Title: GPT – Alanine aminotransferase 1, Homo sapiens

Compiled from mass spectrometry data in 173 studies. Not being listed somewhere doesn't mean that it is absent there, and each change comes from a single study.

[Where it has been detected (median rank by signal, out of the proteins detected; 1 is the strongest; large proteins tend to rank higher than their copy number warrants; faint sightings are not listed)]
  hepatocytes [#210 of 3500 (7 studies, 120 to 420)]
  primary hepatocytes [#300 of 4900 (3 studies, 200 to 340)]
  liver [#360 of 4700 (20 studies, middle half 240 to 510)]
  soleus muscle [#360 of 4700 (2 studies, 270 to 460)]
  kidney tubulointerstitium [#500 of 6800 (1 study)]
  bile [#310 of 2000 (2 studies, 290 to 320)]
  jejunal enterocytes [#620 of 6200 (1 study)]
  kidney cortex [#540 of 4600 (2 studies, 380 to 700)]
  MO3.13 cells [#310 of 1400 (2 studies, 180 to 450)]
  type 2 skeletal muscle fibers [#390 of 1900 (1 study)]
  type 1 skeletal muscle fibers [#400 of 1900 (1 study)]
  jejunal mucosa [#760 of 6400 (1 study)]
  right ventricle myocardium [#530 of 2600 (1 study)]
  skeletal muscle [#480 of 2100 (17 studies, middle half 430 to 560)]
  left atrium [#770 of 5300 (1 study)]
  left ventricle myocardium [#590 of 2700 (2 studies, 510 to 660)]
  adipocytes [#710 of 3700 (2 studies, 660 to 760)]
  hepatocyte spheroids [#680 of 3200 (3 studies, 170 to 750)]
  heart [#830 of 4200 (3 studies, 650 to 1200)]
  skeletal muscle fibers [#640 of 2400 (5 studies, 260 to 850)]
  heart left ventricle [#820 of 4000 (4 studies, 700 to 1400)]
  right atrium [#950 of 5200 (2 studies, 900 to 1000)]
  metastatic pancreatic ductal adenocarcinoma tumor [#1100 of 7000 (1 study)]
  HepaRG cells [#660 of 2200 (3 studies, 620 to 890)]
  liver spheroids [#1100 of 5900 (1 study)]
  subcutaneous adipose tissue [#920 of 3900 (3 studies, 680 to 1900)]
  sweat [#450 of 920 (2 studies, 440 to 470)]
  left ventricle [#1100 of 5000 (5 studies, 390 to 1900)]
  kidney tubules [#1100 of 5000 (1 study)]
  muscle-tendon tissue [#950 of 3000 (1 study)]
  myocardium [#930 of 2800 (1 study)]
  kidney [#1100 of 3600 (6 studies, 660 to 1600)]
  colon goblet cells [#1600 of 6800 (1 study)]
  liver microtissues [#730 of 1300 (1 study)]
  cultured adipocytes [#1600 of 6000 (1 study)]
  visceral adipose tissue [#950 of 2000 (2 studies, 470 to 1400)]
  interventricular septum [#1600 of 5400 (1 study)]
  blood [#1400 of 3400 (1 study)]
  Purkinje cells [#1400 of 3400 (1 study)]
  surgical drain fluid [#1000 of 1700 (1 study)]
  breast [#1800 of 5000 (2 studies, 1200 to 2400)]
  stratum corneum [#1600 of 3500 (1 study)]
  lymph node perfusate [#1000 of 1500 (1 study)]
  colon mucosa [#1700 of 3700 (4 studies, 1300 to 1900)]
  frontal cortex [#2100 of 5500 (2 studies, 2000 to 2200)]
  liver metastasis [#2400 of 7000 (1 study)]
  white matter [#1700 of 3600 (3 studies, 1500 to 3000)]
  urine [#1400 of 2100 (2 studies, 1300 to 1500)]
  nasal mucosa [#1900 of 4000 (1 study)]
  olfactory bulb [#1700 of 3000 (2 studies, 1400 to 2000)]
  transplanted colon organoids [#2500 of 6700 (1 study)]
  skin [#1800 of 3300 (6 studies, 180 to 3300)]
  thoracic aorta [#2500 of 6800 (1 study)]
  ascending colon [#1500 of 2300 (1 study)]
  monocyte-derived mature dendritic cells (Homo sapiens with Human alphaherpesvirus 1) [#2000 of 3900 (1 study)]
  mature monocyte-derived dendritic cells (Homo sapiens with human herpesvirus 1) [#2000 of 3800 (1 study)]
  medulla oblongata [#1700 of 2900 (1 study)]
  cerebral cortex [#2200 of 4700 (2 studies, 1400 to 3100)]
  intestinal organoid monolayers (Homo sapiens with microbial community) [#2700 of 6300 (1 study)]
  exocrine pancreas [#2600 of 5800 (2 studies, 1900 to 3300)]
  colon [#2300 of 4400 (5 studies, 1900 to 3500)]
  colon organoids [#3000 of 7500 (1 study)]
  ileum [#2100 of 3500 (1 study)]
  monocyte-derived mature dendritic cells (Homo sapiens with Human alphaherpesvirus 2) [#2200 of 3900 (1 study)]
  monocyte-derived mature dendritic cells [#2200 of 3900 (1 study)]
  brainstem [#2300 of 4000 (1 study)]
  esophagus [#2800 of 6000 (1 study)]
  BE(2)-C cells [#3200 of 7400 (1 study)]
  mature monocyte-derived dendritic cells (Homo sapiens with human herpesvirus 2) [#2300 of 3800 (1 study)]
  skull [#2200 of 3300 (1 study)]
  skull bone marrow [#2500 of 4300 (1 study)]
  entorhinal cortex [#2700 of 4800 (1 study)]
  rectal cancer [#2400 of 4000 (1 study)]
  mature monocyte-derived dendritic cells [#2400 of 3800 (1 study)]
  substantia nigra [#2900 of 5200 (1 study)]
  exocrine pancreas parenchyma [#3100 of 5900 (1 study)]
  hippocampus [#3000 of 5300 (1 study)]
  melanoma [#3300 of 6100 (2 studies, 2600 to 4000)]
  colorectal tumor [#4300 of 10000 (1 study)]
  CA1 region of hippocampus [#3300 of 5300 (1 study)]
  perirhinal cortex [#3300 of 4900 (1 study)]
  ovarian tumor [#4600 of 8900 (1 study)]
  prefrontal cortex [#4500 of 8500 (1 study)]
  HepG2 cells [#4200 of 6800 (2 studies, 3400 to 5000)]
  LNCaP AI cells [#4300 of 6700 (1 study)]
  pancreas [#4200 of 6200 (1 study)]
  skin tumor [#4300 of 6500 (1 study)]
  SH-SY5Y cells [#4900 of 7500 (1 study)]
  HT-29 cells [#5600 of 9400 (2 studies, 5100 to 6000)]

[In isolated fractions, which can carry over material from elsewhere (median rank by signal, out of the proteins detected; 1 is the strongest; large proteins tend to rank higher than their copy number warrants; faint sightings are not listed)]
  primary hepatocytes, culture medium [#120 of 870 (1 study)]
  liver, S9 fraction [#190 of 850 (1 study)]
  liver, low-speed pellet [#530 of 3600 (1 study)]
  liver, RIPA-soluble fraction [#440 of 2200 (1 study)]
  liver, microsomes [#680 of 3800 (1 study)]
  blood plasma, depleted of abundant proteins [#560 of 2600 (2 studies, 320 to 810)]

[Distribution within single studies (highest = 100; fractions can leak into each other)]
  HCC1599 cells 100, HCC2157 cells 47, MDA-MB-468 cells 46, SUM185PE cells 45, down to MDA-MB-453 cells 36
  hepatocytes 100, Kupffer cells 1, hepatic stellate cells 1
  left ventricle 100, left atrium 38, right atrium 29
  adipocytes 100, white adipose tissue 44

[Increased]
  bleomycin (60 ug/mL, 72 h) vs DMSO control — human A549 lung adenocarcinoma cells — 1.7-fold (n=5)
  c9+FTLD-TDP vs healthy control — brain tissue from human donors — 1.9-fold (n=10)
  rosiglitazone vs solvent control — adipocytes differentiated in culture from stromal vascular fraction cells of human subcutaneous adipose tissue — quantified only in rosiglitazone (n=7)
  p53 signature vs FOXJ1-negative epithelium — laser-microdissected epithelial cells from human fallopian tube lesions and high-grade serous carcinoma — 3-fold (n=5)
  cerebral amyloid angiopathy vs non-demented controls (Braak 0-3) — frontal cortex tissue homogenates from human donors — 1.5-fold (n=5)
  gefitinib-resistant HCC827/GR vs parental HCC827 — human HCC827 lung adenocarcinoma cells — quantified only in GR resistant (n=3)
  10 µM tebufenpyrad (24 h) vs DMSO solvent control — culture medium of differentiated human HepaRG cells — 3-fold (n=3)
  basal-out suspension culture vs Matrigel culture, both in differentiation medium for 6 days — human jejunal enteroids derived from adult stem cells — 40-fold (n=4)
  apical-out suspension culture vs Matrigel culture, both in differentiation medium for 6 days — human jejunal enteroids derived from adult stem cells — 26-fold (n=4)
  cisplatin-resistant vs cisplatin-sensitive — human MDA-MB-231 triple-negative breast cancer cells — 1.5-fold (n=3)
  M1 polarization (LPS + IFN-gamma) vs M2 polarization (IL-4 + IL-13) — in vitro polarized macrophages derived from blood monocytes of healthy donors — quantified only in M1 macrophages (n=3)
  palbociclib alone (enlarged) vs palbociclib plus Torin1 for 6 days — human RPE1 cells arrested in G1 with palbociclib — 1.5-fold (n=3)
  abrocitinib 4 weeks vs before treatment, lesional skin — skin tape strips from adults with moderate-to-severe atopic dermatitis, abrocitinib arm — 2.1-fold (n=11)
  early-onset Alzheimer's disease vs age-matched cognitively unimpaired younger controls — post-mortem middle temporal lobe grey matter from human donors — 2.9-fold (n=11)
  late-onset Alzheimer's disease vs age-matched cognitively unimpaired older controls — post-mortem middle temporal lobe grey matter from human donors — 1.5-fold (n=31)
  MS chronic inactive lesion vs control white matter — laser-microdissected formalin-fixed post-mortem human brain tissue — 15-fold (n=3)

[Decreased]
  78 weeks of antiviral treatment vs baseline — serum of patients with chronic hepatitis B — 2.1-fold (n=103)
  triple-negative breast tumor vs matched adjacent non-tumor tissue — surgically resected breast tissue from patients with triple-negative breast cancer — 2.8-fold (n=9)
  primary colorectal carcinoma vs normal adjacent mucosa — colon tissue of patients with metastatic colorectal cancer — 36-fold (n=4)
  colorectal cancer tumor vs adjacent normal tissue — colon tissue from colorectal cancer patients — 5.8-fold (n=45)
  orthochromatic stage vs polychromatophilic stage — FACS-sorted erythroid cells from in vitro differentiation of human CD34+ hematopoietic stem and progenitor cells — 2.4-fold (n=4)
  neoplastic parenchyma vs histologically healthy acinar parenchyma — microdissected parenchymal regions of pancreas from pancreatic ductal adenocarcinoma patients — 5.2-fold (n=9)
  JMJD5 knockout vs wild type — human HepG2 cells — 1.5-fold (n=3)
  PRMT6 knockout vs none, both in JMJD5 knockout cells — human HepG2 cells — 2.2-fold (n=3)
  chromophobe renal cell carcinoma tumour vs adjacent healthy kidney tissue — adjacent non-tumour kidney tissue from patients with chromophobe renal cell carcinoma — quantified only in healthy kidney (n=10)
  diabetic kidney disease vs non-diseased kidney — formalin-fixed paraffin-embedded kidney explant tissue from humans — 2.6-fold (n=5)
  hepatocellular carcinoma tumor vs adjacent non-tumor tissue — liver tissue from patients with hepatocellular carcinoma — 9.8-fold (n=124)
  hepatocellular carcinoma tumor vs matched adjacent non-tumor tissue — liver tissue of hepatocellular carcinoma patients — 10-fold (n=8)
  liver metastasis vs normal adjacent colon mucosa — liver tissue of patients with metastatic colorectal cancer vs colon tissue of patients with metastatic colorectal cancer — 9-fold (n=4)
  lymphocyte-rich hepatocellular carcinoma vs adjacent normal tissue — formalin-fixed paraffin-embedded liver tissue from patients with hepatocellular carcinoma — 2.8-fold (n=13)
  hepatocellular carcinoma tumor vs adjacent non-tumorous liver — immune cell-depleted cell pellets (tumor, hepatocyte and stromal cells) from liver tissue of patients with hepatocellular carcinoma — 8.8-fold (n=29)
  severe alcohol-related hepatitis vs healthy liver — RIPA-soluble protein fraction of human liver tissue — 2.5-fold (n=11)
  alcohol-related cirrhosis vs healthy liver — RIPA-soluble protein fraction of human liver tissue — 1.8-fold (n=11)
  hepatocellular carcinoma vs healthy liver — liver biopsies from adults — 29-fold (n=3)
  HFrEF with right ventricular dysfunction vs non-failing donor hearts — right ventricular myocardium of human hearts — 2.1-fold (n=10)
  severe obesity vs non-obese controls — visceral abdominal adipose tissue of adults — 1.9-fold (n=16)

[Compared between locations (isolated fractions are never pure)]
  primary adipocytes vs stromal vascular fraction — Homo sapiens — 34-fold higher (n=7)
  immune-enriched vs tumor-enriched cellular neighborhood — archival FFPE triple-negative breast cancer tissue, laser-microdissected cellular neighborhoods — 3-fold lower (n=4)
  hepatic stellate cells vs hepatocytes — Homo sapiens — 410-fold lower (n=3)
  left atrium vs left ventricle — human heart tissue biopsies from patients undergoing mitral valve surgery — 2.6-fold lower (n=3)
  liver sinusoidal endothelial cells vs hepatocytes — Homo sapiens — quantified only in Hepatocytes (n=3)
  ductal organoids vs exocrine tissue — Homo sapiens — quantified only in Exocrine tissue (n=2)
  islets vs exocrine tissue, non-pregnant — Homo sapiens — 3.7-fold lower (n=6)
  whole adipose tissue vs stromal vascular fraction — Homo sapiens — 16-fold higher (n=7)